Oryza sativa Os12g0555000 (Os12g0555000 protein)

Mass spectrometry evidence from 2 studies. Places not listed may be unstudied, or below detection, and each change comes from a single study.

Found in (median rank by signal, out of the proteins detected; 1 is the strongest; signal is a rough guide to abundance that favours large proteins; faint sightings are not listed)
• cultured cells: no. 1200 of 1900 (1 study)
• seed: no. 2800 of 6000 (1 study)

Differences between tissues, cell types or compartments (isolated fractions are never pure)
• seed vs leaf [Oryza sativa]: 38-fold lower (n=3)